# Homo sapiens PAWR (PRKC apoptosis WT1 regulator protein) (entries 1 to 242 of 726)

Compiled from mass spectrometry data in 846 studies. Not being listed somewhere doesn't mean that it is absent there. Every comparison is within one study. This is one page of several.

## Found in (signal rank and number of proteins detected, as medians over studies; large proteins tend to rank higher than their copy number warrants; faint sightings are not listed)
  AGS cells	#270 of 5300 (3 studies, 260 to 1800)
  cultured breast cell line	#380 of 6900 (1 study)
  chorionic villus	#130 of 680 (1 study)
  ARPE-19 cells	#550 of 8300 (1 study)
  RCC4 cells	#560 of 6300 (1 study)
  LP-1 cells	#800 of 8100 (1 study)
  OPM-2 cells	#810 of 8100 (1 study)
  SCC61 cells	#530 of 3300 (1 study)
  luminal progenitor cells	#710 of 5800 (1 study)
  colon cancer cells	#770 of 6100 (1 study)
  dental pulp stem cells	#650 of 4400 (1 study)
  JSQ-3 cells	#680 of 3300 (1 study)
  H226 cells	#690 of 3100 (1 study)
  BeWo b30 cells	#780 of 4000 (1 study)
  SK-MEL-147 cells	#1100 of 8000 (1 study)
  mammary epithelial and breast cancer cell lines	#830 of 4300 (1 study)
  iPSC-derived cardiomyocyte differentiation culture	#850 of 4400 (1 study)
  SNU-423 cells	#1100 of 6600 (1 study)
  SQ20B cells	#760 of 3200 (1 study)
  bone marrow mesenchymal stromal cells	#930 of 4800 (2 studies, 880 to 980)
  myoblasts (Homo sapiens with Zika virus)	#770 of 3300 (1 study)
  blood outgrowth endothelial cells	#1200 of 8300 (1 study)
  RPTEC/TERT1 cells	#780 of 3300 (2 studies, 700 to 850)
  myoblasts	#790 of 3400 (1 study)
  Huh7 cells (Homo sapiens with Poliovirus)	#580 of 1800 (1 study)
  glomeruli	#860 of 3800 (2 studies, 550 to 1200)
  ACHN cells	#820 of 3400 (1 study)
  dermal lymphatic endothelial cells	#960 of 4600 (1 study)
  mesenchymal stem cells	#1000 of 5100 (4 studies, 420 to 4700)
  EA.hy926 cells	#1300 of 7900 (2 studies, 1100 to 1400)
  pancreatic stellate cells	#460 of 1000 (1 study)
  BEAS-2B cells	#1000 of 5100 (2 studies, 710 to 1400)
  NCI-H1975 cells	#1300 of 7900 (1 study)
  MFM223 and MDA-MB-231 cells	#1200 of 6900 (1 study)
  NCI-H292 cells	#1200 of 6000 (1 study)
  H4 cells	#1100 of 5100 (1 study)
  hTERT RPE-1 cells	#1300 of 7100 (3 studies, 540 to 1600)
  coronary artery smooth muscle cells	#930 of 3600 (2 studies, 920 to 940)
  NT2-D1 cells	#1100 of 4800 (1 study)
  SW480 and SW620 cells	#950 of 3700 (1 study)
  lung microvascular endothelial cells	#1100 of 4600 (1 study)
  C-28/I2 cells	#980 of 3800 (1 study)
  Huh7 cells (Homo sapiens with Zika virus)	#680 of 1800 (1 study)
  SUIT-2.028 cells	#660 of 1700 (1 study)
  H460 cells	#870 of 3000 (1 study)
  glomerulus	#680 of 1800 (4 studies, 460 to 1400)
  Flp-In T-REx 293 cells	#1500 of 8300 (1 study)
  femoral artery	#980 of 3600 (1 study)
  QH cells	#980 of 3500 (1 study)
  menstrual blood-derived mesenchymal stem cells	#590 of 1300 (1 study)
  VCaP cells	#1300 of 6300 (2 studies)
  stem cell-derived cerebral organoids	#1200 of 5600 (1 study)
  TIG-3 cells	#1400 of 6700 (1 study)
  Caki-2 cells	#950 of 3300 (1 study)
  pancreatic cancer cell lines	#1000 of 3500 (1 study)
  infrarenal aorta	#820 of 2300 (1 study)
  Merkel cell carcinoma xenograft tumor (Homo sapiens with Mus musculus)	#1800 of 11000 (1 study)
  HLE-B3 cells	#1200 of 4600 (1 study)
  intestine	#800 of 2200 (1 study)
  skin organoid epidermis	#1500 of 7100 (1 study)
  urinary bladder	#1200 of 4600 (1 study)
  bronchial epithelial cells (Homo sapiens with Severe acute respiratory syndrome coronavirus 2)	#1300 of 5400 (1 study)
  PANC-1 and stellate cell co-culture	#820 of 2200 (1 study)
  hCMEC/D3 cells	#1300 of 5500 (2 studies, 1000 to 1600)
  intrahepatic cholangiocarcinoma cell lines	#920 of 2700 (1 study)
  OVCAR-8 cells	#1400 of 6000 (3 studies, 1000 to 2500)
  NCM460 cells	#660 of 1300 (1 study)
  induced pluripotent stem cells	#1500 of 7000 (20 studies, middle half 1100 to 1900)
  HUVEC-CS cells	#1400 of 5900 (1 study)
  colorectal adenoma	#1300 of 5200 (2 studies)
  embryonic stem cells	#1500 of 7100 (6 studies, 880 to 3000)
  myotubes	#1300 of 4800 (1 study)
  T-REx-293 cells	#1500 of 7100 (2 studies)
  glioblastoma stem cells	#1100 of 3400 (1 study)
  embryoid bodies	#1600 of 7200 (1 study)
  aortic smooth muscle cells	#1300 of 5300 (1 study)
  HMC3 cells	#1700 of 8100 (2 studies, 1200 to 2100)
  A549 cells (Homo sapiens with Simian adenovirus Y25 with Severe acute respiratory syndrome coronavirus 2)	#1500 of 6400 (1 study)
  Patu-T cells	#980 of 2800 (1 study)
  A549-ACE2 cells (Homo sapiens with Severe acute respiratory syndrome-related coronavirus)	#1400 of 5700 (1 study)
  ACH-3P cells	#950 of 2600 (1 study)
  LX-2 cells	#1600 of 7300 (2 studies, 1000 to 2200)
  bronchial epithelial cells (Homo sapiens with Severe acute respiratory syndrome-related coronavirus)	#1400 of 5400 (1 study)
  CHLA-266 cells	#990 of 2700 (1 study)
  H9 embryonic stem cells	#1300 of 4600 (1 study)
  ChiPS4 cells	#1200 of 3900 (1 study)
  SUIT-2 cells	#920 of 2300 (2 studies, 770 to 1100)
  astrocytes	#1200 of 4000 (3 studies, 1000 to 2300)
  astrocytes (Homo sapiens with Severe acute respiratory syndrome coronavirus 2)	#1400 of 5600 (1 study)
  SW1990 cells	#1600 of 7000 (1 study)
  Huh7 cells	#1600 of 7200 (11 studies, middle half 1200 to 2800)
  NT2 cells	#1500 of 6100 (2 studies, 520 to 2500)
  synovial fibroblasts	#1300 of 4100 (2 studies, 500 to 2000)
  glioma stem cells	#1700 of 7000 (3 studies, 1500 to 5900)
  umbilical vein endothelial cells	#1500 of 5400 (5 studies, 900 to 3400)
  valve interstitial cells	#1700 of 7600 (1 study)
  MDA-MB-231 cells	#1300 of 4500 (31 studies, middle half 980 to 1800)
  colon submucosa/wall	#1100 of 3000 (1 study)
  Calu-3 cells	#1700 of 7400 (2 studies, 1100 to 2300)
  KM12L4a cells	#1500 of 5600 (1 study)
  cardiac fibroblasts	#1100 of 3200 (2 studies, 1000 to 1300)
  PSN1 cells	#1900 of 8900 (1 study)
  hESC-derived organoids	#1800 of 7200 (1 study)
  hepatic stellate cells	#1700 of 6400 (1 study)
  iPS cells	#1200 of 3400 (5 studies, 600 to 2000)
  kidney	#1200 of 3400 (4 studies, 720 to 2500)
  A549 cells (Homo sapiens with Human adenovirus C serotype 5)	#1600 of 5600 (1 study)
  bone marrow stromal stem cells	#1300 of 3700 (1 study)
  bronchial epithelial cells	#1300 of 3600 (2 studies, 1200 to 1300)
  bone marrow stromal cells	#1100 of 2800 (2 studies, 610 to 1600)
  MDA-MB-436 cells	#860 of 1600 (1 study)
  retinal pigment epithelium	#1800 of 7100 (1 study)
  endothelial colony forming cells	#1900 of 8300 (1 study)
  lentoid bodies	#2000 of 8700 (1 study)
  SaOS-2 cells	#1600 of 5400 (2 studies, 1100 to 2000)
  Huh7 cells (Homo sapiens with Dengue virus)	#930 of 1800 (1 study)
  HUVEC	#1700 of 6300 (6 studies, 940 to 2300)
  KGN cells	#1400 of 4100 (3 studies, 1200 to 2000)
  podocytes	#1100 of 2700 (2 studies, 910 to 1400)
  LN-229 cells	#1200 of 2900 (1 study)
  OKF6/TERT1 cells	#1400 of 4100 (1 study)
  RPE1 cells	#1400 of 3800 (4 studies, 1100 to 1700)
  HK-2 cells	#1500 of 4600 (2 studies, 1100 to 1900)
  astrocytes (Homo sapiens with Human immunodeficiency virus 1 with Severe acute respiratory syndrome coronavirus 2)	#1700 of 5600 (1 study)
  coronary artery endothelial cells	#1400 of 3900 (4 studies, 1200 to 2000)
  Calu-3 cells (Homo sapiens with Severe acute respiratory syndrome coronavirus 2)	#1900 of 7400 (3 studies, 1100 to 2800)
  hepatocyte-like cells	#1300 of 3300 (1 study)
  A431 cells	#1800 of 6200 (4 studies, 1200 to 4200)
  liver endothelial cells	#2100 of 8400 (1 study)
  RC-K8 cells	#2000 of 7800 (1 study)
  foreskin fibroblasts	#1600 of 4900 (2 studies, 1300 to 2000)
  Caki-1 cells	#1300 of 3400 (1 study)
  LPS141 cells	#1900 of 6600 (1 study)
  induced hepatocytes	#1800 of 5900 (1 study)
  HaCaT cells	#1900 of 7100 (4 studies, 1200 to 3000)
  aortic endothelial cells	#1800 of 6100 (2 studies, 1200 to 2500)
  H1299 cells	#2000 of 7300 (3 studies, 1500 to 4400)
  olfactory neuroepithelial cells	#1300 of 2900 (1 study)
  A549 cells	#1900 of 6300 (28 studies, middle half 1500 to 2400)
  hTERT-BJ-5ta fibroblasts	#1100 of 2300 (1 study)
  SKOV3-IP1 cells	#1900 of 6300 (1 study)
  stratum corneum	#1400 of 3500 (1 study)
  H1975 cells	#1300 of 3000 (1 study)
  amniotic fluid cells	#1200 of 2700 (1 study)
  MCF-7 cells	#1700 of 5000 (27 studies, middle half 1400 to 2300)
  HT-1080 cells	#1700 of 5000 (5 studies, 800 to 3100)
  22Rv1 cells	#1700 of 5200 (7 studies, 600 to 3500)
  cardiac endothelial cells	#2200 of 8400 (1 study)
  A549-hACE2 cells (Homo sapiens with Severe acute respiratory syndrome coronavirus 2)	#2000 of 6700 (1 study)
  neuroepithelial stem cells	#1400 of 3200 (1 study)
  SNU-387 cells	#1900 of 6300 (2 studies, 1500 to 2400)
  pluripotent stem cells	#1800 of 5600 (1 study)
  brain endothelial cells	#2300 of 8500 (1 study)
  pancreatic cancer cells	#1900 of 6300 (1 study)
  QBI-293 cells	#2100 of 7000 (1 study)
  HCCLM3 cells	#1900 of 5800 (1 study)
  ABC-1 cells	#1400 of 3300 (1 study)
  Hep3B2.1-7 cells	#2000 of 6600 (1 study)
  A549-hACE2 cells	#2000 of 6700 (1 study)
  NCI-H23 cells	#1900 of 6100 (2 studies, 1900 to 2000)
  iPSC-derived cardiomyocytes	#1900 of 6000 (7 studies, 1300 to 2600)
  786-O cells	#1200 of 2200 (1 study)
  tumor	#2000 of 6200 (1 study)
  AC16 cells	#2000 of 6500 (2 studies, 2000 to 2100)
  BJ-5ta cells	#2000 of 6400 (1 study)
  neural stem cells	#2300 of 8400 (2 studies, 1100 to 3500)
  thoracic aorta	#2100 of 6800 (1 study)
  HPDE cells	#1300 of 2500 (1 study)
  kidney tubular epithelial cells	#2400 of 9200 (1 study)
  A549-ACE2 cells (Homo sapiens with Severe acute respiratory syndrome coronavirus 2)	#1900 of 5700 (3 studies, 1400 to 2900)
  fibroblasts (Homo sapiens with Murine respirovirus)	#2200 of 7300 (1 study)
  pancreatic tumor stroma	#1100 of 1900 (1 study)
  GAMG cells	#2100 of 7000 (2 studies, 1800 to 2500)
  iPSC-derived astrocytes	#2100 of 6900 (3 studies, 1100 to 2100)
  HFE145 cells	#1200 of 2400 (1 study)
  meibomian gland carcinoma cells	#1600 of 3800 (1 study)
  Huh7 cells (Homo sapiens with Severe acute respiratory syndrome coronavirus 2)	#2000 of 5900 (2 studies, 1400 to 2600)
  endothelial cells	#1700 of 4300 (1 study)
  LN-18 cells	#1200 of 2300 (1 study)
  carotid artery	#1200 of 2200 (1 study)
  bone marrow mesenchymal progenitor cells	#1500 of 3500 (1 study)
  A549 cells (Homo sapiens with Severe acute respiratory syndrome coronavirus 2)	#1700 of 4100 (4 studies, 890 to 2100)
  pancreatic tumor	#1900 of 5100 (4 studies, 1600 to 3100)
  olfactory mucosa	#1500 of 3300 (1 study)
  A1847 cells	#1700 of 4400 (1 study)
  RERF-LC-KJ cells	#1500 of 3300 (1 study)
  carotid atherosclerotic plaque	#1500 of 3000 (2 studies, 750 to 2200)
  HAP1 cells	#2200 of 7100 (10 studies, middle half 2200 to 3800)
  trophectoderm-like cells	#2500 of 8600 (1 study)
  HPAC cells	#1700 of 4300 (2 studies, 1300 to 2200)
  MRC-5 cells (Homo sapiens with Simian adenovirus Y25 with Severe acute respiratory syndrome coronavirus 2)	#2000 of 5900 (1 study)
  MCF7-TR cells	#1500 of 3100 (1 study)
  A-498 cells	#1900 of 5300 (2 studies, 1700 to 2200)
  293T cells	#2300 of 7600 (1 study)
  PNT1A cells	#1900 of 5300 (1 study)
  Panc-1 cells	#2100 of 6200 (6 studies, 1000 to 2800)
  AC16 cells (Homo sapiens with Severe acute respiratory syndrome coronavirus 2)	#1800 of 4400 (1 study)
  HPNE cells	#1900 of 4900 (1 study)
  NCI-H2030 cells	#2000 of 5600 (2 studies, 1800 to 2200)
  dermal fibroblasts	#2000 of 5700 (8 studies, middle half 1600 to 2100)
  SW620 cells	#2200 of 6700 (4 studies, 1800 to 3300)
  H292 cells	#1100 of 1700 (1 study)
  colon goblet cells	#2200 of 6800 (1 study)
  lung endothelial cells	#2500 of 8500 (1 study)
  Caco-2 cells	#2100 of 5700 (4 studies, 1600 to 3100)
  293T cells (Homo sapiens with Severe acute respiratory syndrome coronavirus 2)	#2400 of 7600 (1 study)
  T24 cells	#2400 of 7700 (2 studies, 2300 to 2500)
  HEK293 Flp-In cells	#2500 of 8400 (1 study)
  SW480 cells	#2300 of 6900 (7 studies, 1500 to 3000)
  LS174T cells	#1900 of 4700 (2 studies, 1400 to 2400)
  HMEC-1 cells	#1600 of 3300 (1 study)
  A549 cells (Homo sapiens with Influenza B virus)	#2000 of 5300 (1 study)
  MDA-MB-231-LM2 cells	#2100 of 5600 (1 study)
  HFF-1 cells	#2400 of 7200 (2 studies)
  kidney endothelial cells	#2600 of 8500 (1 study)
  EBC-1 cells	#2000 of 5000 (2 studies)
  H441 cells	#2500 of 7700 (2 studies, 2300 to 2700)
  skin fibroblasts	#1800 of 4100 (9 studies, middle half 980 to 2200)
  A2780 cells	#2400 of 7300 (3 studies, 1100 to 2600)
  KURAMOCHI cells	#2000 of 5100 (1 study)
  A549-ACE2 cells	#2100 of 5700 (3 studies, 1300 to 3100)
  kidney tubulointerstitium	#2400 of 6800 (1 study)
  colon organoids	#2500 of 7500 (1 study)
  cholangiocytes	#2500 of 7500 (1 study)
  pancreatic stroma	#1300 of 2000 (1 study)
  keratinocytes	#1800 of 4000 (5 studies, 600 to 2300)
  MCF7 and T47D cells	#2500 of 7400 (1 study)
  prostate cancer cells	#2400 of 7100 (3 studies, 1300 to 3600)
  Caco-2 cells (Homo sapiens with Severe acute respiratory syndrome coronavirus 2)	#2100 of 5100 (4 studies, 1700 to 2200)
  Expi293F cells	#1700 of 3400 (1 study)
  fibroblasts	#2200 of 5700 (6 studies, 940 to 3600)
  PL45 cells	#1500 of 2500 (1 study)
  PC-3 cells	#2400 of 7000 (6 studies, 1500 to 4900)
  Kasumi-1 cells	#1600 of 3000 (1 study)
  endometrium	#1800 of 4000 (1 study)
  trophoblast stem cells	#2100 of 5200 (2 studies, 1500 to 2700)
  Flp-In 293 cells	#2600 of 7700 (1 study)
  SK-OV-3 cells	#1800 of 3900 (5 studies, 680 to 2700)
  SK-BR-3 cells	#2200 of 5700 (2 studies, 1500 to 2900)
  HBEC3-KT cells	#2000 of 4600 (1 study)
  iPSC-derived retinal pigment epithelium	#2600 of 7600 (1 study)
  dermal microvascular endothelial cells	#2400 of 6700 (2 studies, 2100 to 2700)